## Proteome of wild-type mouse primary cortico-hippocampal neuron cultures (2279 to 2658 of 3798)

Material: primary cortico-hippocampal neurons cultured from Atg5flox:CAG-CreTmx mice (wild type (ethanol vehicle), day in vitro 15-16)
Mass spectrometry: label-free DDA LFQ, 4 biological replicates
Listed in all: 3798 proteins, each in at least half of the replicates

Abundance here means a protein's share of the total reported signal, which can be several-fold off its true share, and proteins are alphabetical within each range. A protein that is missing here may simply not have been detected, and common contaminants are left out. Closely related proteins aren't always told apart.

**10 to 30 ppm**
Abcf1 ATP-binding cassette sub-family F member 1
Abhd10 Palmitoyl-protein thioesterase ABHD10, mitochondrial
Abhd4 (Lyso)-N-acylphosphatidylethanolamine lipase
Ablim2 Actin-binding LIM protein 2
Acot2 Acyl-coenzyme A thioesterase 2, mitochondrial
Acp2 Lysosomal acid phosphatase
Actl6b Actin-like protein 6B
Acyp2 Acylphosphatase-2
Ado 2-aminoethanethiol dioxygenase
Agps Alkyldihydroxyacetonephosphate synthase, peroxisomal
Agrn Agrin
Akt2 RAC-beta serine/threonine-protein kinase
Alad Delta-aminolevulinic acid dehydratase
Anapc4 Anaphase-promoting complex subunit 4
Ankmy2 Ankyrin repeat and MYND domain-containing protein 2
Anks1b Ankyrin repeat and sterile alpha motif domain-containing protein 1B
Ap3b1 AP-3 complex subunit beta-1
Ap3m1 AP-3 complex subunit mu-1
Ap3s1 AP-3 complex subunit sigma-1
Apc Adenomatous polyposis coli protein
Aplp2 Amyloid beta precursor like protein 2
Apom Apolipoprotein M
Apool MICOS complex subunit Mic27
Arfgap2 ADP-ribosylation factor GTPase-activating protein 2
Arfgef1 Brefeldin A-inhibited guanine nucleotide-exchange protein 1
Arfip2 Arfaptin-2
Arhgap26 Rho GTPase-activating protein 26
Arhgap32 Rho GTPase-activating protein 32
Arih1 E3 ubiquitin-protein ligase ARIH1
Arl15 ADP-ribosylation factor-like protein 15
Arpin Arpin
Asap2 Arf-GAP with SH3 domain, ANK repeat and PH domain-containing protein 2
Asl Argininosuccinate lyase
Atp6ap2 Renin receptor
Atxn2 Ataxin-2
Babam2 BRISC and BRCA1-A complex member 2
Bag5 BAG family molecular chaperone regulator 5
Bckdha 2-oxoisovalerate dehydrogenase subunit alpha, mitochondrial
Bckdhb 2-oxoisovalerate dehydrogenase subunit beta, mitochondrial
Bclaf1 Bcl-2-associated transcription factor 1
Bcr Breakpoint cluster region protein
Bgn Biglycan
Blvra Biliverdin reductase A
Bpnt2 Golgi-resident adenosine 3',5'-bisphosphate 3'-phosphatase
Btbd8 BTB/POZ domain-containing protein 8
C1qc Complement C1q subcomponent subunit C
C1qtnf5 Complement C1q tumor necrosis factor-related protein 5
Cacna2d3 Voltage-dependent calcium channel subunit alpha-2/delta-3
Camsap2 Calmodulin-regulated spectrin-associated protein 2
Camsap3 Calmodulin-regulated spectrin-associated protein 3
Carm1 Histone-arginine methyltransferase CARM1
Cav1 Caveolin-1
Cavin1 Caveolae-associated protein 1
Ccdc22 Coiled-coil domain-containing protein 22
Ccdc88a Girdin
Cd68 Macrosialin
Cdc16 Cell division cycle protein 16 homolog
Cdkn1b Cyclin-dependent kinase inhibitor 1B
Chchd4 Mitochondrial intermembrane space import and assembly protein 40
Chmp1a Charged multivesicular body protein 1a
Chmp1b2 Charged multivesicular body protein 1B2
Chp1 Calcineurin B homologous protein 1
Clcn3 H(+)/Cl(-) exchange transporter 3
Cluh Clustered mitochondria protein homolog
Clvs1 Clavesin-1
Cntnap2 Contactin-associated protein-like 2
Col18a1 Collagen alpha-1(XVIII) chain
Col6a1 Collagen alpha-1(VI) chain
Commd3 COMM domain-containing protein 3
Commd9 COMM domain-containing protein 9
Cp Ceruloplasmin
Cpne1 Copine-1
Cpq Carboxypeptidase Q
Crat Carnitine O-acetyltransferase
Creld2 Protein disulfide isomerase Creld2
Cryab Alpha-crystallin B chain
Cspg4 Chondroitin sulfate proteoglycan 4
Cstf2/Cstf2t Cleavage stimulation factor subunit 2
Cttnbp2nl CTTNBP2 N-terminal-like protein
Cul4b Cullin-4B
Cyp46a1 Cholesterol 24-hydroxylase
Czib CXXC motif containing zinc binding protein
Dad1 Dolichyl-diphosphooligosaccharide--protein glycosyltransferase subunit DAD1
Dap3 Small ribosomal subunit protein mS29
Dcps m7GpppX diphosphatase
Dctn6 Dynactin subunit 6
Ddx46 Probable ATP-dependent RNA helicase DDX46
Denr Density-regulated protein
Dgke Diacylglycerol kinase epsilon
Diaph1 Protein diaphanous homolog 1
Dip2a Disco-interacting protein 2 homolog A
Dnajb1 DnaJ homolog subfamily B member 1
Dock4 Dedicator of cytokinesis protein 4
Dpp8 Dipeptidyl peptidase 8
Drg1 Developmentally-regulated GTP-binding protein 1
Dtd1 D-aminoacyl-tRNA deacylase 1
Echdc1 Ethylmalonyl-CoA decarboxylase
Eci2 Enoyl-CoA delta isomerase 2
Edf1 Endothelial differentiation-related factor 1
Eif2a Eukaryotic translation initiation factor 2A
Eif6 Eukaryotic translation initiation factor 6
Elp2 Elongator complex protein 2
Elp3 Elongator complex protein 3
Emc7 Endoplasmic reticulum membrane protein complex subunit 7
Eml1 Echinoderm microtubule-associated protein-like 1
Eny2 Transcription and mRNA export factor ENY2
Ephx2 Bifunctional epoxide hydrolase 2
Erc2 ERC protein 2
Erlec1 Endoplasmic reticulum lectin 1
Esyt2 Extended synaptotagmin-2
Evl Ena/VASP-like protein
F10 Coagulation factor X
Fahd1 Oxaloacetate tautomerase FAHD1, mitochondrial
Fahd2a Oxaloacetate tautomerase Fahd2a, mitochondrial
Fam169a Soluble lamin-associated protein of 75 kDa
Fam171a2 Protein FAM171A2
Fam3c Protein FAM3C
Fbl rRNA 2'-O-methyltransferase fibrillarin
Fbxo22 F-box only protein 22
Fkbp9 Peptidyl-prolyl cis-trans isomerase FKBP9
Fn3krp Ketosamine-3-kinase
Fnbp1 Formin-binding protein 1
Fnta Protein farnesyltransferase/geranylgeranyltransferase type-1 subunit alpha
Frmd4a FERM domain-containing protein 4A
Frrs1l DOMON domain-containing protein FRRS1L
Gabrg2 Gamma-aminobutyric acid receptor subunit gamma-2
Galnt2 Polypeptide N-acetylgalactosaminyltransferase 2
Gatad2b Transcriptional repressor p66-beta
Gcdh Glutaryl-CoA dehydrogenase, mitochondrial
Gfer FAD-linked sulfhydryl oxidase ALR
Gfpt1 Glutamine--fructose-6-phosphate aminotransferase [isomerizing] 1
Gga1 ADP-ribosylation factor-binding protein GGA1
Glrx Glutaredoxin-1
Gltp Glycolipid transfer protein
Gmds GDP-mannose 4,6 dehydratase
Gmpr2 GMP reductase 2
Gnai3 Guanine nucleotide-binding protein G(i) subunit alpha-3
Gnpda2 Glucosamine-6-phosphate deaminase 2
Grcc10 Protein C10
Grin2b Glutamate receptor ionotropic, NMDA 2B
Gys1 Glycogen [starch] synthase, muscle
Haghl Hydroxyacylglutathione hydrolase-like protein
Hbb-b2 Hemoglobin subunit beta-2
Hccs Holocytochrome c-type synthase
Herc4 Probable E3 ubiquitin-protein ligase HERC4
Hmgcl Hydroxymethylglutaryl-CoA lyase, mitochondrial
Hpd 4-hydroxyphenylpyruvate dioxygenase
Hspbp1 Hsp70-binding protein 1
Hspg2 Basement membrane-specific heparan sulfate proteoglycan core protein
Hydin Hydrocephalus-inducing protein
Hypk Huntingtin-interacting protein K
Ifitm3 Interferon-induced transmembrane protein 3
Igbp1 Immunoglobulin-binding protein 1
Il1rap Interleukin-1 receptor accessory protein
Impdh1 Inosine-5'-monophosphate dehydrogenase 1
Inf2 Inverted formin-2
Iqsec1 IQ motif and SEC7 domain-containing protein 1
Ist1 IST1 homolog
Itih2 Inter-alpha-trypsin inhibitor heavy chain H2
Itm2b Integral membrane protein 2B
Itpka Inositol-trisphosphate 3-kinase A
Jpt2 Jupiter microtubule associated homolog 2
Kbtbd11 Kelch repeat and BTB domain-containing protein 11
Kctd3 BTB/POZ domain-containing protein KCTD3
Khdrbs3 KH domain-containing, RNA-binding, signal transduction-associated protein 3
Klkb1 Plasma kallikrein
Kras GTPase KRas
Lamb1 Laminin subunit beta-1
Lgals3bp Galectin-3-binding protein
Lgi1 Leucine-rich glioma-inactivated protein 1
Lpp Lipoma-preferred partner homolog
Lsm12 Protein LSM12
Lsm2 U6 snRNA-associated Sm-like protein LSm2
Luc7l2 Putative RNA-binding protein Luc7-like 2
Lypla1 Acyl-protein thioesterase 1
Lztfl1 Leucine zipper transcription factor-like protein 1
Macrod1 ADP-ribose glycohydrolase MACROD1
Macrod2 ADP-ribose glycohydrolase MACROD2
Magohb/Magoh Protein mago nashi homolog 2
Marchf5 E3 ubiquitin-protein ligase MARCHF5
Mavs Mitochondrial antiviral-signaling protein
Mboat7 Membrane-bound acylglycerophosphatidylinositol O-acyltransferase MBOAT7
Mcfd2 Multiple coagulation factor deficiency protein 2 homolog
Mcrip1 Mapk-regulated corepressor-interacting protein 1
Mdp1 Magnesium-dependent phosphatase 1
Met Hepatocyte growth factor receptor
Metap2 Methionine aminopeptidase 2
Mia3 Transport and Golgi organization protein 1 homolog
Mical3 [F-actin]-monooxygenase MICAL3
Mien1 Migration and invasion enhancer 1
Mink1 Misshapen-like kinase 1
Mmgt1 ER membrane protein complex subunit 5
Mms19 MMS19 nucleotide excision repair protein homolog
Mob1a/Mob1b MOB kinase activator 1A
Mpdz Multiple PDZ domain protein
Mrpl3 Large ribosomal subunit protein uL3m
Mrpl37 Large ribosomal subunit protein mL37
Msi2 RNA-binding protein Musashi homolog 2
Mthfd1l Monofunctional C1-tetrahydrofolate synthase, mitochondrial
Naa25 N-alpha-acetyltransferase 25, NatB auxiliary subunit
Naaa N-acylethanolamine-hydrolyzing acid amidase
Nagk N-acetyl-D-glucosamine kinase
Ncstn Nicastrin
Ndel1 Nuclear distribution protein nudE-like 1
Ndufaf2 NADH dehydrogenase [ubiquinone] 1 alpha subcomplex assembly factor 2
Ndufaf7 Protein arginine methyltransferase NDUFAF7, mitochondrial
Nell2 Protein kinase C-binding protein NELL2
Nenf Neudesin
Nop58 Nucleolar protein 58
Nptxr Neuronal pentraxin receptor
Nqo2 Ribosyldihydronicotinamide dehydrogenase [quinone]
Nrbp2 Nuclear receptor-binding protein 2
Nsg2 Neuronal vesicle trafficking-associated protein 2
Nt5c2 Cytosolic purine 5'-nucleotidase
Nt5c3b 7-methylguanosine phosphate-specific 5'-nucleotidase
Nudcd2 NudC domain-containing protein 2
Nup155 Nuclear pore complex protein Nup155
Olfm1 Noelin
Osbpl2 Oxysterol-binding protein-related protein 2
Osbpl6 Oxysterol-binding protein-related protein 6
Osbpl8 Oxysterol-binding protein-related protein 8
Ostf1 Osteoclast-stimulating factor 1
Otud6b Deubiquitinase OTUD6B
Otud7a/Otud7b OTU domain-containing protein 7A
Oxa1l Mitochondrial inner membrane protein OXA1L
Padi2 Protein-arginine deiminase type-2
Pam Peptidyl-glycine alpha-amidating monooxygenase
Parva Alpha-parvin
Pawr PRKC apoptosis WT1 regulator protein
Pdcd10 Programmed cell death protein 10
Pdk1 [Pyruvate dehydrogenase (acetyl-transferring)] kinase isozyme 1, mitochondrial
Pdlim1 PDZ and LIM domain protein 1
Pdlim2 PDZ and LIM domain protein 2
Pdp1 [Pyruvate dehydrogenase [acetyl-transferring]]-phosphatase 1, mitochondrial
Pgrmc2 Membrane-associated progesterone receptor component 2
Phactr1 Phosphatase and actin regulator 1
Phyhd1 Phytanoyl-CoA dioxygenase domain-containing protein 1
Pi4ka Phosphatidylinositol 4-kinase alpha
Pip4k2c Phosphatidylinositol 5-phosphate 4-kinase type-2 gamma
Pitpnm2 Membrane-associated phosphatidylinositol transfer protein 2
Pkia cAMP-dependent protein kinase inhibitor alpha
Plcd4 1-phosphatidylinositol 4,5-bisphosphate phosphodiesterase delta-4
Plcxd3 PI-PLC X domain-containing protein 3
Pmm2 Phosphomannomutase 2
Poldip2 Polymerase delta-interacting protein 2
Ppm1b Protein phosphatase 1B
Ppp1r14b Protein phosphatase 1 regulatory subunit 14B
Ppp2r2d Serine/threonine-protein phosphatase 2A 55 kDa regulatory subunit B delta isoform
Preb Guanine nucleotide-exchange factor SEC12
Prkaa1 5'-AMP-activated protein kinase catalytic subunit alpha-1
Prkab2 5'-AMP-activated protein kinase subunit beta-2
Prkag2 5'-AMP-activated protein kinase subunit gamma-2
Ptcd3 Small ribosomal subunit protein mS39
Pter N-acetyltaurine hydrolase
Ptk2 Focal adhesion kinase 1
Ptk2b Protein-tyrosine kinase 2-beta
Ptpn23 Tyrosine-protein phosphatase non-receptor type 23
Ptprg Receptor-type tyrosine-protein phosphatase gamma
Pvalb Parvalbumin alpha
Rab11fip5 Rab11 family-interacting protein 5
Rab8b Ras-related protein Rab-8B
Ralgapb Ral GTPase-activating protein subunit beta
Rap2a Ras-related protein Rap-2a
Rbx1 E3 ubiquitin-protein ligase RBX1
Rcc2 Protein RCC2
Reep1 Receptor expression-enhancing protein 1
Rer1 Protein RER1
Rgn Regucalcin
Ric8a Chaperone Ric-8A
Rimoc1 RAB7A-interacting MON1-CCZ1 complex subunit 1
Rlbp1 Retinaldehyde-binding protein 1
Rnf214 RING finger protein 214
RO60 RNA-binding protein Ro60
Robo1 Roundabout homolog 1
Rpl29 Large ribosomal subunit protein eL29
Rps6ka3 Ribosomal protein S6 kinase alpha-3
Rps6ka5 Ribosomal protein S6 kinase alpha-5
Rptor Regulatory-associated protein of mTOR
Rwdd1 RWD domain-containing protein 1
Scpep1 Retinoid-inducible serine carboxypeptidase
Scrn2 Secernin-2
Scrn3 Secernin-3
Scyl2 SCY1-like protein 2
Sdc4 Syndecan-4
Sdf4 45 kDa calcium-binding protein
Sdhd Succinate dehydrogenase [ubiquinone] cytochrome b small subunit, mitochondrial
Sec11a Signal peptidase complex catalytic subunit SEC11A
Sel1l Protein sel-1 homolog 1
Selenof Selenoprotein F
Septin4 Septin-4
Serinc1 Serine incorporator 1
Serpine2 Glia-derived nexin
Sestd1 SEC14 domain and spectrin repeat-containing protein 1
Setd7 Histone-lysine N-methyltransferase SETD7
Sf3a2 Splicing factor 3A subunit 2
Sf3b4 Splicing factor 3B subunit 4
Sf3b5 Splicing factor 3B subunit 5
Shroom2 Protein Shroom2
Sik3 Serine/threonine-protein kinase SIK3
Skic8 Superkiller complex protein 8
Slc25a10 Mitochondrial dicarboxylate carrier
Slc25a25 Mitochondrial adenyl nucleotide antiporter SLC25A25
Slc27a1 Long-chain fatty acid transport protein 1
Slc5a3 Sodium/myo-inositol cotransporter
Slc6a17 Sodium-dependent neutral amino acid transporter SLC6A17
Smap Small acidic protein
Smap2 Stromal membrane-associated protein 2
Smarca4 SWI/SNF-related matrix-associated actin-dependent regulator of chromatin subfamily A member 4
Smpd1 Sphingomyelin phosphodiesterase
Smpdl3a Cyclic GMP-AMP phosphodiesterase SMPDL3A
Snrpc U1 small nuclear ribonucleoprotein C
Snrpf Small nuclear ribonucleoprotein F
Snta1 Alpha-1-syntrophin
Sphkap A-kinase anchor protein SPHKAP
Sqstm1 Sequestosome-1
Srp68 Signal recognition particle subunit SRP68
Srrm2 Serine/arginine repetitive matrix protein 2
Stat1 Signal transducer and activator of transcription 1
Stim1 Stromal interaction molecule 1
Stk32c Serine/threonine-protein kinase 32C
Stmn3 Stathmin-3
Stx6 Syntaxin-6
Sub1 Activated RNA polymerase II transcriptional coactivator p15
Sumo1 Small ubiquitin-related modifier 1
Syap1 Synapse-associated protein 1
Synpo Synaptopodin
Taco1 Translational activator of cytochrome c oxidase 1
Tanc2 Protein TANC2
Tars3 Threonine--tRNA ligase 2, cytoplasmic
Tbcd Tubulin-specific chaperone D
Tbcel Tubulin-specific chaperone cofactor E-like protein
Tbl1xr1 F-box-like/WD repeat-containing protein TBL1XR1
Tcea1 Transcription elongation factor A protein 1
Tenm3 Teneurin-3
Tenm4 Teneurin-4
Tes Testin
Thnsl1 Threonine synthase-like 1
Thrap3 Thyroid hormone receptor-associated protein 3
Thumpd1 THUMP domain-containing protein 1
Tial1 Nucleolysin TIAR
Timm29 Mitochondrial import inner membrane translocase subunit Tim29
Tmem132a Transmembrane protein 132A
Tmem30a Cell cycle control protein 50A
Tmem33 Transmembrane protein 33
Tmem35a Novel acetylcholine receptor chaperone
Tmem9b Transmembrane protein 9B
Tnr Tenascin-R
Tom1 Target of Myb1 membrane trafficking protein
Tor1aip1 Torsin-1A-interacting protein 1
Trappc10 Trafficking protein particle complex subunit 10
Trappc2l Trafficking protein particle complex subunit 2-like protein
Trappc5 Trafficking protein particle complex subunit 5
Trappc6b Trafficking protein particle complex subunit 6B
Trim32 E3 ubiquitin-protein ligase TRIM32
Trim9 E3 ubiquitin-protein ligase TRIM9
Trmt112 Multifunctional methyltransferase subunit TRM112-like protein
Tspan7 Tetraspanin-7
Ube2h Ubiquitin-conjugating enzyme E2 H
Ube2r2 Ubiquitin-conjugating enzyme E2 R2
Ube2z Ubiquitin-conjugating enzyme E2 Z
Ube4b Ubiquitin conjugation factor E4 B
Ubxn4 UBX domain-containing protein 4
Ufc1 Ubiquitin-fold modifier-conjugating enzyme 1
Usp24 Ubiquitin carboxyl-terminal hydrolase 24
Vcam1 Vascular cell adhesion protein 1
Vps11 Vacuolar protein sorting-associated protein 11 homolog
Vps28 Vacuolar protein sorting-associated protein 28 homolog
Vps33a Vacuolar protein sorting-associated protein 33A
Vps36 Vacuolar protein-sorting-associated protein 36
Vps4b Vacuolar protein sorting-associated protein 4B
Vps53 Vacuolar protein sorting-associated protein 53 homolog
Vwa8 von Willebrand factor A domain-containing protein 8
Washc4 WASH complex subunit 4
Wdfy1 WD repeat and FYVE domain-containing protein 1
Wdr44 WD repeat-containing protein 44
Wdr54 WD repeat-containing protein 54
Wdr82 WD repeat-containing protein 82
Zbtb18 Zinc finger and BTB domain-containing protein 18
Zc3h15 Zinc finger CCCH domain-containing protein 15
Zyg11b Protein zyg-11 homolog B